## TMEM119, Transmembrane protein 119, Homo sapiens

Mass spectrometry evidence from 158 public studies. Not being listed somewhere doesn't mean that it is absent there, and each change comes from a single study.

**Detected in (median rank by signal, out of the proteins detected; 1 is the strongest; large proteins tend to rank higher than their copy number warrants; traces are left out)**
• bone marrow stromal cells	no. 620 of 2800 (2 studies, 520 to 720)
• synovial fibroblasts	no. 920 of 6000 (1 study)
• temporal artery	no. 810 of 4200 (1 study)
• gingival fibroblasts (Homo sapiens with Human alphaherpesvirus 1)	no. 900 of 5200 (1 study)
• myotubes	no. 680 of 2500 (1 study)
• mesangial cells	no. 1100 of 6800 (1 study)
• melanoma tumor	no. 730 of 2700 (1 study)
• lentoid bodies	no. 1300 of 8700 (1 study)
• bone marrow mesenchymal stromal cells	no. 1000 of 4800 (2 studies, 760 to 1300)
• dermal fibroblasts	no. 1100 of 5700 (9 studies, middle half 600 to 1200)
• bone marrow mesenchymal progenitor cells	no. 880 of 3500 (1 study)
• pancreatic stroma	no. 1200 of 5300 (1 study)
• skin fibroblasts	no. 1000 of 3900 (8 studies, middle half 700 to 1400)
• foreskin fibroblasts	no. 1200 of 5100 (2 studies, 1100 to 1200)
• olfactory neuroepithelial cells	no. 900 of 2900 (1 study)
• 3D bone model	no. 970 of 3300 (1 study)
• hTERT-BJ-5ta fibroblasts	no. 830 of 2300 (1 study)
• adipose-derived stem cells	no. 970 of 3100 (1 study)
• bile duct	no. 1400 of 4600 (1 study)
• KCNR cells	no. 2000 of 8700 (1 study)
• iPSC-derived astrocytes	no. 1800 of 6900 (2 studies, 1400 to 2100)
• Tig120 fibroblasts	no. 1300 of 3500 (1 study)
• 1BR3-hTERT cells	no. 2000 of 7400 (1 study)
• HFFF2 cells	no. 1900 of 6700 (1 study)
• skin	no. 1500 of 4200 (2 studies, 840 to 2200)
• thoracic aorta	no. 2000 of 6800 (1 study)
• urinary bladder	no. 1600 of 4600 (1 study)
• intestine	no. 1100 of 2200 (1 study)
• HFF-1 cells	no. 1800 of 5400 (3 studies, 1600 to 2100)
• coronary artery smooth muscle cells	no. 1500 of 3600 (2 studies, 1400 to 1600)
• SK-N-BE(2) cells	no. 2000 of 6600 (2 studies)
• fibroblastic foci	no. 900 of 1300 (1 study)
• tonsil	no. 1800 of 5000 (1 study)
• brown adipocytes	no. 1400 of 3100 (1 study)
• HFFF-TERT fibroblasts (Homo sapiens with human cytomegalovirus)	no. 2200 of 7300 (1 study)
• iPSC-derived cardioids	no. 1800 of 4600 (1 study)
• osteoblasts	no. 2200 of 7100 (1 study)
• lung	no. 2300 of 7300 (4 studies, 860 to 5300)
• fibroblasts	no. 2300 of 6800 (5 studies, 720 to 3900)
• fibroblasts (Homo sapiens with Human betaherpesvirus 5)	no. 2300 of 6900 (1 study)
• lung alveoli	no. 1200 of 1700 (1 study)
• IMR-90 cells	no. 2500 of 7500 (1 study)
• pancreatic tumor	no. 2600 of 7600 (3 studies, 1600 to 2700)
• mesenchymal stem cells	no. 2500 of 6800 (3 studies, 1400 to 3100)
• exocrine pancreas parenchyma	no. 1500 of 2500 (1 study)
• skull	no. 2200 of 5100 (1 study)
• skeletal muscle myotubes	no. 1800 of 3400 (2 studies, 1500 to 2100)
• occipital artery	no. 2000 of 4200 (1 study)
• olfactory mucosa	no. 1800 of 3300 (1 study)
• cultured adipocytes	no. 2400 of 6000 (1 study)
• muscle-tendon tissue	no. 1800 of 3000 (1 study)
• jejunal mucosa	no. 2600 of 6400 (1 study)
• breast tumor	no. 2500 of 5800 (2 studies, 2100 to 2800)
• adipocytes	no. 1800 of 3000 (1 study)
• bone marrow mesenchymal stem cells	no. 2500 of 5500 (2 studies, 1600 to 3300)
• SK-N-BE(2) cells (Homo sapiens with Human alphaherpesvirus 3)	no. 2500 of 5600 (1 study)
• liver	no. 2700 of 5800 (2 studies, 2200 to 3200)
• liver spheroids	no. 2800 of 5900 (1 study)
• dental pulp stem cells	no. 2400 of 4400 (1 study)
• HFFF-TERT fibroblasts	no. 3000 of 6900 (2 studies, 2600 to 3500)
• pancreatic neuroendocrine neoplasm	no. 3100 of 7000 (1 study)
• midbrain organoids	no. 3000 of 6300 (1 study)
• BT40 cells	no. 2700 of 4600 (1 study)
• rectal cancer	no. 2500 of 4000 (1 study)
• cancer-associated fibroblasts	no. 3100 of 6400 (1 study)
• synovial membrane	no. 3300 of 7000 (1 study)
• HFFF-TERT fibroblasts (Homo sapiens with Vaccinia virus)	no. 3300 of 6900 (2 studies, 2500 to 4000)
• breast	no. 3200 of 6600 (2 studies, 3100 to 3300)
• colorectal tumor	no. 4000 of 10000 (1 study)
• kidney organoids	no. 2400 of 3500 (1 study)
• SK-N-BE(2)-C cells	no. 2800 of 4700 (1 study)
• aortic valve	no. 2500 of 3800 (1 study)
• oral squamous cell carcinoma	no. 2800 of 4600 (1 study)
• SCC13 cells	no. 2700 of 4400 (1 study)
• kidney	no. 2900 of 4500 (1 study)
• Hs 578T cells	no. 3300 of 5800 (1 study)
• colon mucosa	no. 3000 of 4900 (1 study)
• fibroblasts (Homo sapiens with Murine respirovirus)	no. 3900 of 7300 (1 study)
• SH-SY5Y cells	no. 3900 of 7500 (10 studies, middle half 3400 to 4500)
• right atrium	no. 3700 of 5300 (1 study)
• HFFF-TERT fibroblasts (Homo sapiens with Human betaherpesvirus 5)	no. 4200 of 7000 (2 studies, 4200 to 4300)
• MRC-5 cells	no. 3900 of 5900 (1 study)
• kidney tubulointerstitium	no. 4200 of 6800 (1 study)
• ovarian tumor	no. 4500 of 7300 (1 study)
• tumor	no. 4200 of 6200 (1 study)
• BJ-5ta cells	no. 4300 of 6400 (1 study)
• fibroblasts (Homo sapiens with human cytomegalovirus)	no. 4400 of 6600 (1 study)
• iPSC-derived cardiomyocytes	no. 4400 of 6500 (1 study)
• metastatic pancreatic ductal adenocarcinoma tumor	no. 4600 of 7000 (1 study)
• TIG-3 cells	no. 4600 of 6700 (1 study)
• SEM cells	no. 5600 of 8100 (1 study)
• kidney tubular epithelial cells	no. 6100 of 9200 (1 study)

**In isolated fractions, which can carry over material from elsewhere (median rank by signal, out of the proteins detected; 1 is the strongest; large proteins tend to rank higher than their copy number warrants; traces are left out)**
• HFFF-TERT fibroblasts, cell surface	no. 110 of 1900 (2 studies, 94 to 130)
• SH-SY5Y cells, cell surface	no. 140 of 2300 (1 study)
• fibroblasts, mitochondria-enriched membranes	no. 310 of 3100 (1 study)
• HF-TERT fibroblasts, cell surface (Homo sapiens with human cytomegalovirus)	no. 240 of 1700 (1 study)
• Kelly cells, plasma membrane	no. 400 of 3400 (1 study)
• pancreatic stellate cells, cell surface	no. 320 of 1800 (1 study)
• lung, extracellular vesicles	no. 340 of 1800 (1 study)
• appendix, lysosome-enriched fraction	no. 370 of 2100 (1 study)
• MRC-5 cells, membranes	no. 500 of 2800 (1 study)
• NBL-S cells, plasma membrane	no. 730 of 4800 (1 study)
• NB-EBC1 cells, plasma membrane	no. 780 of 5000 (1 study)
• SK-N-BE(2)-C cells, plasma membrane	no. 840 of 4900 (1 study)
• fibroblasts, mitochondria	no. 590 of 2300 (1 study)
• breast fibroblasts, extracellular vesicles	no. 540 of 1900 (1 study)
• IMR-5 cells, plasma membrane	no. 860 of 4500 (1 study)
• myoblasts, membranes	no. 750 of 3000 (1 study)
• SH-SY5Y cells, plasma membrane	no. 940 of 4600 (1 study)
• foreskin fibroblasts, cytoplasm	no. 1100 of 5900 (1 study)
• rhabdomyosarcoma cells, membranes	no. 920 of 3300 (1 study)
• neuroblastoma xenograft, plasma membrane	no. 1100 of 4400 (1 study)
• foreskin fibroblasts, nucleus	no. 1200 of 4500 (1 study)
• NGP cells, plasma membrane	no. 1500 of 5500 (1 study)

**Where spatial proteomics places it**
• plasma membrane	MRC-5 cells, fibroblasts, HFFF2 cells, SGBS adipocytes, SGBS preadipocytes

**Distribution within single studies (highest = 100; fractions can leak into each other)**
• MDA-MB-157 cells 100, SUM149PT cells 11, HCC1143 cells 6, BT-20 cells 6, down to HCC38 cells 4
• foreskin fibroblasts 100, induced pluripotent stem cells 4, embryoid bodies 3
• foreskin fibroblasts 100, embryoid bodies 15, embryonic stem cells 10
• SEM cells cell surface 100
• RPMI-7951 cells 100, SK-MEL-3 cells 3, G-361 cells 2, SK-MEL-1 cells 2, down to A375 cells 1
• Kasumi-10 cells 100, ALL-PO cells 61, SEM cells 51, NALM-6 cells 24, down to BE-13 cells 10
• foreskin fibroblasts 100

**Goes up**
• human 1BR3-hTERT immortalized fibroblasts | 6 Gy irradiation (48 h) vs untreated, in PBRM1 knockout cells | 3.4x (n=2)
• normal human dermal fibroblasts cultured in vitro | conversion into adipocyte-like cells vs non-converted fibroblasts | 2x (n=6)
• human HFFF-TERT fibroblasts | MG132 (from 2 h after infection) vs no MG132, in vaccinia virus infection at 12 h | 1.5x (n=3)
• human Hs578T breast cancer cells | CD44 siRNA knockdown vs control | 1.4x (n=3)
• NP-40-insoluble fraction of human IMR90 lung fibroblasts | replicative senescent vs proliferative, both ATP-supplemented | quantified only in Senescent ATP (n=4)
• NP-40-soluble fraction of human IMR90 lung fibroblasts | replicative senescent vs proliferative | 1.8x (n=4)
• NP-40-soluble fraction of human IMR90 lung fibroblasts | replicative senescent vs proliferative, both ATP-supplemented | 1.6x (n=4)
• total lysate of human IMR90 lung fibroblasts | replicative senescent vs proliferative | 1.7x (n=4)
• proliferative early-passage human IMR90 lung fibroblasts | DMAG-17 (3 days) vs untreated | 2.4x (n=3)
• proliferative early-passage human IMR90 lung fibroblasts | serum starvation (0.01% FBS, 1 day) vs complete medium | 7.1x (n=3)
• human IMR90 lung fibroblasts | replicative senescent vs proliferative cells | 2.1x (n=4)
• human IMR90 lung fibroblasts | replicative senescence vs proliferative cells | 1.6x (n=4)
• kidney organoids differentiated from human induced pluripotent stem cells | day 34 vs day 22 of differentiation | 7.3x (n=3)
• human OCI-Ly18 diffuse large B cell lymphoma cells | DOT1L inhibitor plus EZH2 inhibitor vs DMSO | quantified only in Combination (n=4)
• human OCI-Ly8 diffuse large B cell lymphoma cells | DOT1L inhibitor plus EZH2 inhibitor vs DMSO | quantified only in Combination (n=4)
• in vitro differentiated human SGBS adipocytes | 10 µM TBBPA vs DMSO (8 days) | 1.8x (n=4)
• human SH-SY5Y neuroblastoma cells | differentiation for 10 days vs undifferentiated, wild type | 2x (n=3)

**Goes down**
• adrenal gland tissue from children | adrenocortical tumour vs normal adrenal tissue | 3.8x (n=32)
• surgically resected breast tissue from patients with triple-negative breast cancer | triple-negative breast tumor vs matched adjacent non-tumor tissue | 1.9x (n=9)
• colon tissue from colorectal cancer patients | colorectal cancer tumor vs adjacent normal tissue | 1.8x (n=45)
• adipocytes differentiated in culture from stromal vascular fraction cells of human subcutaneous adipose tissue | rosiglitazone vs solvent control | 1.8x (n=7)
• microdissected parenchymal regions of pancreas from pancreatic ductal adenocarcinoma patients | neoplastic parenchyma vs histologically healthy acinar parenchyma | 2.2x (n=9)
• human HFF-1 foreskin fibroblasts | HCMV infection (48 h) vs mock, in wild-type cells | 2.8x (n=4)
• human HFF-1 foreskin fibroblasts | HCMV infection (72 h) vs mock, in wild-type cells | 3.3x (n=4)
• human HFF-1 foreskin fibroblasts | HCMV infection (48 h) vs mock, in ZAP knockout cells | 3.6x (n=4)
• human HFF-1 foreskin fibroblasts | HCMV infection (72 h) vs mock, in ZAP knockout cells | 4.7x (n=4)
• human HFFF-TERT fibroblasts | vaccinia virus 8 h vs 18 h mock | 1.5x (n=3)
• human HFFF-TERT fibroblasts | vaccinia virus 12 h vs 18 h mock | 1.6x (n=3)
• human HFFF-TERT fibroblasts | vaccinia virus 18 h vs 18 h mock | 1.5x (n=3)
• human HFFF-TERT fibroblasts, cell-surface glycoprotein enrichment | vaccinia virus infection (18 h) vs mock | 2x (n=2)
• proliferative early-passage human IMR90 lung fibroblasts | Inflachromene (5 days) vs untreated | 2.4x (n=3)
• human induced pluripotent stem cells 201B7 vs human dermal fibroblasts HDF1388 in culture | iPSC 201B7 vs parental dermal fibroblasts | quantified only in Fibroblasts (n=3)
• lung tissue of non-small cell lung cancer patients | lung tumor vs normal tumor-adjacent tissue | 2x (n=25)
• early-stage non-small cell lung cancer tumours | large cell neuroendocrine carcinoma vs adenocarcinoma | 1.4x (n=10)
• in vitro differentiated human SGBS adipocytes | 10 µM TBBPS vs DMSO (4 days) | 1.8x (n=4)
• human SH-SY5Y neuroblastoma cells | differentiated vs undifferentiated, wild type | 3.2x (n=3)
• human SH-SY5Y neuroblastoma cells | heterozygous USP7 knockout vs wild type, undifferentiated | 4.5x (n=3)
• human SH-SY5Y neuroblastoma cells | heterozygous USP7 knockout vs wild type, differentiated | 2.2x (n=3)
• full-thickness skin biopsies from leg wounds of healthy older adults | 7 days after wounding vs 1 day after wounding | 1.7x (n=14)
• tissue-engineered human veins | reconditioning with whole blood vs decellularized | 1.3x (n=15)
• human WI-38 fibroblast cells | aging vs control | 6.3x

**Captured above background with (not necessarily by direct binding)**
• extracellular vesicles from primary human adipose-derived stem/stromal cells cultured in serum-free medium vs conditioned medium of primary human adipose-derived stem/stromal cells cultured in serum-free medium | extracellular vesicles vs conditioned medium | quantified only in ASC vesicles (n=3)
• surface-biotinylated proteins from human NCH82 glioblastoma cells | biotin-labelled surface pull-down vs no-biotin control | quantified only in NCH82 biotin (n=3)

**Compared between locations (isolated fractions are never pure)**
• Homo sapiens | embryonal carcinoma cells vs foreskin fibroblasts | quantified only in Fibroblasts (n=3)
• Homo sapiens | cancer-associated fibroblasts vs cancer cell lines | 29x higher (n=3)
• Homo sapiens | cultured fibroblasts vs cultured keratinocytes | quantified only in fibroblasts (n=5)
• Homo sapiens | embryonic stem cells vs foreskin fibroblasts | quantified only in Fibroblasts (n=3)
• Homo sapiens | fibroblasts vs iPSCs | 25x higher (n=3)
• Homo sapiens | foreskin fibroblasts vs H9 embryonic stem cells | 8.8x higher (n=3)
• Homo sapiens | skull vs pelvis | 1.8x higher (n=15)
• Homo sapiens | skull vs vertebra | 4.5x higher (n=15)

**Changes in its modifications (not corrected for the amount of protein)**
• S151 phosphorylation (Q4V9L6): human cardiac myocytes (HCM) in culture | 10% serum (10 min) vs untreated | 1.9x higher (n=4)
• S160 phosphorylation (Q4V9L6): differentiated human SGBS adipocytes at day 12 | 2 µM rosiglitazone vs solvent control | 8.6x lower (n=4)
• S185 phosphorylation (Q4V9L6): human cardiac myocytes (HCM) in culture | 10% serum (10 min) vs untreated | 3.3x higher (n=4)